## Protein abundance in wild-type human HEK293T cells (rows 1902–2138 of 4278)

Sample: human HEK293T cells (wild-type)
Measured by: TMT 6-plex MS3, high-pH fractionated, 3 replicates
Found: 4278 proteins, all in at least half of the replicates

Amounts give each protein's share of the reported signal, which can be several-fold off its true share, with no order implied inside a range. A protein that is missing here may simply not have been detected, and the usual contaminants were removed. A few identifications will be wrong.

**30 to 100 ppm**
AARS2 (Alanine--tRNA ligase, mitochondrial) [Q5JTZ9]; ACAA2 (3-ketoacyl-CoA thiolase, mitochondrial) [P42765]; ACAD9 (Complex I assembly factor ACAD9, mitochondrial) [Q9H845]; ACTL6A (Actin-like protein 6A) [O96019]; ACYP1 (Acylphosphatase-1) [P07311]; ADISSP (Adipose-secreted signaling protein) [Q9GZN8]; AKAP8L (A-kinase anchor protein 8-like) [Q9ULX6]; ALDH1L2 (Mitochondrial 10-formyltetrahydrofolate dehydrogenase) [Q3SY69]; ALDOC (Fructose-bisphosphate aldolase C) [P09972]; ANAPC1 (Anaphase-promoting complex subunit 1) [Q9H1A4]; ANAPC7 (Anaphase-promoting complex subunit 7) [Q9UJX3]; ANKS1A (Ankyrin repeat and SAM domain-containing protein 1A) [Q92625]; APEH (Acylamino-acid-releasing enzyme) [P13798]; ARF5 (ADP-ribosylation factor 5) [P84085]; ARFGAP1 (ADP-ribosylation factor GTPase-activating protein 1) [Q8N6T3]; ARL2 (ADP-ribosylation factor-like protein 2) [P36404]; ARL3 (ADP-ribosylation factor-like protein 3) [P36405]; ARL6IP1 (ADP-ribosylation factor-like protein 6-interacting protein 1) [Q15041]; ARPC5 (Actin-related protein 2/3 complex subunit 5) [O15511]; ASRGL1 (Isoaspartyl peptidase/L-asparaginase) [Q7L266]; ATAD3B (ATPase family AAA domain-containing protein 3B) [Q5T9A4].
ATP2B1 (Plasma membrane calcium-transporting ATPase 1) [P20020]; ATP6V0D1 (V-type proton ATPase subunit d 1) [P61421]; BAG2 (BAG family molecular chaperone regulator 2) [O95816]; BASP1 (Brain acid soluble protein 1) [P80723]; BCOR (BCL-6 corepressor) [Q6W2J9]; BDH2 (Dehydrogenase/reductase SDR family member 6) [Q9BUT1]; BLVRB (Flavin reductase (NADPH)) [P30043]; BMS1 (Ribosome biogenesis protein BMS1 homolog) [Q14692]; BPNT2 (Golgi-resident adenosine 3',5'-bisphosphate 3'-phosphatase) [Q9NX62]; C1orf52 (UPF0690 protein C1orf52) [Q8N6N3]; CCNA2 (Cyclin-A2) [P20248]; CD47 (Leukocyte surface antigen CD47) [Q08722]; CDK11B (Cyclin-dependent kinase 11B) [P21127]; CDK6 (Cyclin-dependent kinase 6) [Q00534]; CENPF (Centromere protein F) [P49454]; CHAF1B (Chromatin assembly factor 1 subunit B) [Q13112]; CHCHD2 (Coiled-coil-helix-coiled-coil-helix domain-containing protein 2) [Q9Y6H1]; CHEK1 (Serine/threonine-protein kinase Chk1) [O14757]; CHMP5 (Charged multivesicular body protein 5) [Q9NZZ3]; CIZ1 (Cip1-interacting zinc finger protein) [Q9ULV3]; CLIC4 (Chloride intracellular channel protein 4) [Q9Y696].
CMTR1 (Cap-specific mRNA (nucleoside-2'-O-)-methyltransferase 1) [Q8N1G2]; CNN2 (Calponin-2) [Q99439]; COPS6 (COP9 signalosome complex subunit 6) [Q7L5N1]; COPZ1 (Coatomer subunit zeta-1) [P61923]; CPSF3 (Cleavage and polyadenylation specificity factor subunit 3) [Q9UKF6]; CPT2 (Carnitine O-palmitoyltransferase 2, mitochondrial) [P23786]; CSNK1E (Casein kinase I isoform epsilon) [P49674]; CTNNB1 (Catenin beta-1) [P35222]; CXXC1 (CXXC-type zinc finger protein 1) [Q9P0U4]; CYRIB (CYFIP-related Rac1 interactor B) [Q9NUQ9]; DCTPP1 (dCTP pyrophosphatase 1) [Q9H773]; DDX10 (Probable ATP-dependent RNA helicase DDX10) [Q13206]; DDX51 (ATP-dependent RNA helicase DDX51) [Q8N8A6]; DDX56 (Probable ATP-dependent RNA helicase DDX56) [Q9NY93]; DHX38 (Pre-mRNA-splicing factor ATP-dependent RNA helicase PRP16) [Q92620]; DPP3 (Dipeptidyl peptidase 3) [Q9NY33]; DPYSL3 (Dihydropyrimidinase-related protein 3) [Q14195]; DYNC2H1 (Cytoplasmic dynein 2 heavy chain 1) [Q8NCM8]; EED (Polycomb protein EED) [O75530]; EEF1A2 (Elongation factor 1-alpha 2) [Q05639]; EHMT1 (Histone-lysine N-methyltransferase EHMT1) [Q9H9B1].
EIF2D (Eukaryotic translation initiation factor 2D) [P41214]; EIF4G3 (Eukaryotic translation initiation factor 4 gamma 3) [O43432]; ELOA (Elongin-A) [Q14241]; FKBP15 (FK506-binding protein 15) [Q5T1M5]; FNDC3A (Fibronectin type-III domain-containing protein 3A) [Q9Y2H6]; FUNDC2 (FUN14 domain-containing protein 2) [Q9BWH2]; FXN (Frataxin, mitochondrial) [Q16595]; GALK1 (Galactokinase) [P51570]; GATB (Glutamyl-tRNA(Gln) amidotransferase subunit B, mitochondrial) [O75879]; GCFC2 (Intron Large complex component GCFC2) [P16383]; GFUS (GDP-L-fucose synthase) [Q13630]; GGCT (Gamma-glutamylcyclotransferase) [O75223]; GLE1 (mRNA export factor GLE1) [Q53GS7]; GMPPA (Mannose-1-phosphate guanylyltransferase regulatory subunit alpha) [Q96IJ6]; GNA11 (Guanine nucleotide-binding protein subunit alpha-11) [P29992]; GPATCH8 (G patch domain-containing protein 8) [Q9UKJ3]; GPRASP2 (G-protein coupled receptor-associated sorting protein 2) [Q96D09]; GPRIN1 (G protein-regulated inducer of neurite outgrowth 1) [Q7Z2K8]; GSK3A (Glycogen synthase kinase-3 alpha) [P49840]; GSTM2 (Glutathione S-transferase Mu 2) [P28161]; H1-0 (Histone H1.0) [P07305].
H3-3A (Histone H3.3) [P84243]; HDAC6 (Protein deacetylase HDAC6) [Q9UBN7]; HDHD5 (Haloacid dehalogenase-like hydrolase domain-containing 5) [Q9BXW7]; HEBP1 (Heme-binding protein 1) [Q9NRV9]; HIBCH (3-hydroxyisobutyryl-CoA hydrolase, mitochondrial) [Q6NVY1]; HIP1R (Huntingtin-interacting protein 1-related protein) [O75146]; HMGN3 (High mobility group nucleosome-binding domain-containing protein 3) [Q15651]; HTT (Huntingtin) [P42858]; IDH3G (Isocitrate dehydrogenase [NAD] subunit gamma, mitochondrial) [P51553]; IGF2BP2 (Insulin-like growth factor 2 mRNA-binding protein 2) [Q9Y6M1]; ILK (Scaffold protein ILK) [Q13418]; JPT1 (Jupiter microtubule associated homolog 1) [Q9UK76]; KIFBP (KIF-binding protein) [Q96EK5]; KIN (DNA/RNA-binding protein KIN17) [O60870]; KNTC1 (Kinetochore-associated protein 1) [P50748]; KPNA1 (Importin subunit alpha-5) [P52294]; LCLAT1 (Lysocardiolipin acyltransferase 1) [Q6UWP7]; LEMD3 (Inner nuclear membrane protein Man1) [Q9Y2U8]; LSG1 (Large subunit GTPase 1 homolog) [Q9H089]; LSM14A (Protein LSM14 homolog A) [Q8ND56]; LTN1 (E3 ubiquitin-protein ligase listerin) [O94822].
LUC7L (Putative RNA-binding protein Luc7-like 1) [Q9NQ29]; LYN (Tyrosine-protein kinase Lyn) [P07948]; MAP2K6 (Dual specificity mitogen-activated protein kinase kinase 6) [P52564]; MAP7D1 (MAP7 domain-containing protein 1) [Q3KQU3]; MARK2 (Serine/threonine-protein kinase MARK2) [Q7KZI7]; MAVS (Mitochondrial antiviral-signaling protein) [Q7Z434]; MBNL1 (Muscleblind-like protein 1) [Q9NR56]; ME1 (NADP-dependent malic enzyme) [P48163]; ME2 (NAD-dependent malic enzyme, mitochondrial) [P23368]; METTL1 (tRNA (guanine-N(7)-)-methyltransferase) [Q9UBP6]; MID1 (E3 ubiquitin-protein ligase Midline-1) [O15344]; MIPEP (Mitochondrial intermediate peptidase) [Q99797]; MLLT1 (Protein ENL) [Q03111]; MMAB (Corrinoid adenosyltransferase MMAB) [Q96EY8]; MORC2 (ATPase MORC2) [Q9Y6X9]; MPC2 (Mitochondrial pyruvate carrier 2) [O95563]; MRPL4 (Large ribosomal subunit protein uL4m) [Q9BYD3]; MRPL49 (Large ribosomal subunit protein mL49) [Q13405]; MRPS23 (Small ribosomal subunit protein mS23) [Q9Y3D9]; MRRF (Ribosome-recycling factor, mitochondrial) [Q96E11]; MT-CO2 (Cytochrome c oxidase subunit 2) [P00403].
MTAP (S-methyl-5'-thioadenosine phosphorylase) [Q13126]; MTCH2 (Mitochondrial carrier homolog 2) [Q9Y6C9]; MTPAP (Poly(A) RNA polymerase, mitochondrial) [Q9NVV4]; MTX2 (Metaxin-2) [O75431]; NCDN (Neurochondrin) [Q9UBB6]; NCOA5 (Nuclear receptor coactivator 5) [Q9HCD5]; NDC1 (Nucleoporin NDC1) [Q9BTX1]; NDUFB10 (NADH dehydrogenase [ubiquinone] 1 beta subcomplex subunit 10) [O96000]; NDUFS7 (NADH dehydrogenase [ubiquinone] iron-sulfur protein 7, mitochondrial) [O75251]; NHERF1 (Na(+)/H(+) exchange regulatory cofactor NHE-RF1) [O14745]; NIBAN2 (Protein Niban 2) [Q96TA1]; NKTR (NK-tumor recognition protein) [P30414]; NOL8 (Nucleolar protein 8) [Q76FK4]; NPC2 (NPC intracellular cholesterol transporter 2) [P61916]; NSA2 (Ribosome biogenesis protein NSA2 homolog) [O95478]; NT5C3A (Cytosolic 5'-nucleotidase 3A) [Q9H0P0]; NUDT5 (ADP-sugar pyrophosphatase) [Q9UKK9]; OGA (Protein O-GlcNAcase) [O60502]; OXCT1 (Succinyl-CoA:3-ketoacid coenzyme A transferase 1, mitochondrial) [P55809]; P4HA1 (Prolyl 4-hydroxylase subunit alpha-1) [P13674]; PBDC1 (Protein PBDC1) [Q9BVG4].
PBRM1 (Protein polybromo-1) [Q86U86]; PCM1 (Pericentriolar material 1 protein) [Q15154]; PDHX (Pyruvate dehydrogenase protein X component, mitochondrial) [O00330]; PEX14 (Peroxisomal membrane protein PEX14) [O75381]; PFDN4 (Prefoldin subunit 4) [Q9NQP4]; PHAX (Phosphorylated adapter RNA export protein) [Q9H814]; PIK3C2A (Phosphatidylinositol 4-phosphate 3-kinase C2 domain-containing subunit alpha) [O00443]; PLS1 (Plastin-1) [Q14651]; POLDIP2 (Polymerase delta-interacting protein 2) [Q9Y2S7]; POLE3 (DNA polymerase epsilon subunit 3) [Q9NRF9]; POLR2C (DNA-directed RNA polymerase II subunit RPB3) [P19387]; POLR2J (DNA-directed RNA polymerase II subunit RPB11-a) [P52435]; POLR3B (DNA-directed RNA polymerase III subunit RPC2) [Q9NW08]; POLR3C (DNA-directed RNA polymerase III subunit RPC3) [Q9BUI4]; PPIL1 (Peptidyl-prolyl cis-trans isomerase-like 1) [Q9Y3C6]; PPIL3 (Peptidyl-prolyl cis-trans isomerase-like 3) [Q9H2H8]; PPP1CC (Serine/threonine-protein phosphatase PP1-gamma catalytic subunit) [P36873]; PPP4R2 (Serine/threonine-protein phosphatase 4 regulatory subunit 2) [Q9NY27]; PPT1 (Palmitoyl-protein thioesterase 1) [P50897]; PQBP1 (Polyglutamine-binding protein 1) [O60828]; PREB (Guanine nucleotide-exchange factor SEC12) [Q9HCU5].
PREPL (Prolyl endopeptidase-like) [Q4J6C6]; PRKAG1 (5'-AMP-activated protein kinase subunit gamma-1) [P54619]; PRPF38B (Pre-mRNA-splicing factor 38B) [Q5VTL8]; PRRC1 (Protein PRRC1) [Q96M27]; PSME2 (Proteasome activator complex subunit 2) [Q9UL46]; PSME4 (Proteasome activator complex subunit 4) [Q14997]; PTCD3 (Small ribosomal subunit protein mS39) [Q96EY7]; PYM1 (Partner of Y14 and mago) [Q9BRP8]; RAB3GAP1 (Rab3 GTPase-activating protein catalytic subunit) [Q15042]; RAB4A (Ras-related protein Rab-4A) [P20338]; RAB5A (Ras-related protein Rab-5A) [P20339]; RABEP1 (Rab GTPase-binding effector protein 1) [Q15276]; RALB (Ras-related protein Ral-B) [P11234]; RB1 (Retinoblastoma-associated protein) [P06400]; RBBP5 (Retinoblastoma-binding protein 5) [Q15291]; REPS1 (RalBP1-associated Eps domain-containing protein 1) [Q96D71]; RHOG (Rho-related GTP-binding protein RhoG) [P84095]; RIOK1 (Serine/threonine-protein kinase RIO1) [Q9BRS2]; RNF214 (RING finger protein 214) [Q8ND24]; RRAS2 (Ras-related protein R-Ras2) [P62070]; RRP1 (Ribosomal RNA processing protein 1 homolog A) [P56182].
RSU1 (Ras suppressor protein 1) [Q15404]; SAP30BP (SAP30-binding protein) [Q9UHR5]; SCAF4 (SR-related and CTD-associated factor 4) [O95104]; SCRIB (Protein scribble homolog) [Q14160]; SDF4 (45 kDa calcium-binding protein) [Q9BRK5]; SEC23B (Protein transport protein Sec23B) [Q15437]; SEH1L (Nucleoporin SEH1) [Q96EE3]; SH3GLB1 (Endophilin-B1) [Q9Y371]; SH3PXD2B (SH3 and PX domain-containing protein 2B) [A1X283]; SKIC2 (Superkiller complex protein 2) [Q15477]; SLC25A1 (Tricarboxylate transport protein, mitochondrial) [P53007]; SLC38A1 (Sodium-coupled neutral amino acid symporter 1) [Q9H2H9]; SMARCC2 (SWI/SNF complex subunit SMARCC2) [Q8TAQ2]; SNCA (Alpha-synuclein) [P37840]; SNX1 (Sorting nexin-1) [Q13596]; STAT3 (Signal transducer and activator of transcription 3) [P40763]; TBCB (Tubulin-folding cofactor B) [Q99426]; TBRG4 (FAST kinase domain-containing protein 4) [Q969Z0]; TCF25 (Ribosome quality control complex subunit TCF25) [Q9BQ70]; TIMM8B (Mitochondrial import inner membrane translocase subunit Tim8 B) [Q9Y5J9]; TLE1 (Transducin-like enhancer protein 1) [Q04724].
TM9SF3 (Transmembrane 9 superfamily member 3) [Q9HD45]; TMEM109 (Voltage-gated monoatomic cation channel TMEM109) [Q9BVC6]; TMEM165 (Putative divalent cation/proton antiporter TMEM165) [Q9HC07]; TNIP1 (TNFAIP3-interacting protein 1) [Q15025]; TOMM22 (Mitochondrial import receptor subunit TOM22 homolog) [Q9NS69]; TPP2 (Tripeptidyl-peptidase 2) [P29144]; TRA2A (Transformer-2 protein homolog alpha) [Q13595]; TRAPPC8 (Trafficking protein particle complex subunit 8) [Q9Y2L5]; UBE2Q1 (Ubiquitin-conjugating enzyme E2 Q1) [Q7Z7E8]; UBE2V2 (Ubiquitin-conjugating enzyme E2 variant 2) [Q15819]; UBLCP1 (Ubiquitin-like domain-containing CTD phosphatase 1) [Q8WVY7]; UBQLN2 (Ubiquilin-2) [Q9UHD9]; UBXN1 (UBX domain-containing protein 1) [Q04323]; UFC1 (Ubiquitin-fold modifier-conjugating enzyme 1) [Q9Y3C8]; UQCRFS1 (Cytochrome b-c1 complex subunit Rieske, mitochondrial) [P47985]; UTP18 (U3 small nucleolar RNA-associated protein 18 homolog) [Q9Y5J1]; UTP3 (Something about silencing protein 10) [Q9NQZ2]; VAMP7 (Vesicle-associated membrane protein 7) [P51809]; VPS53 (Vacuolar protein sorting-associated protein 53 homolog) [Q5VIR6]; VTA1 (Vacuolar protein sorting-associated protein VTA1 homolog) [Q9NP79]; WASHC2A (WASH complex subunit 2A) [Q641Q2].
ZCCHC8 (Zinc finger CCHC domain-containing protein 8) [Q6NZY4]; ZNF281 (Zinc finger protein 281) [Q9Y2X9]; ZNF318 (Zinc finger protein 318) [Q5VUA4]; ZNF503 (Zinc finger protein 503) [Q96F45]; ZNF622 (Cytoplasmic 60S subunit biogenesis factor ZNF622) [Q969S3]; ZNF706 (Zinc finger protein 706) [Q9Y5V0].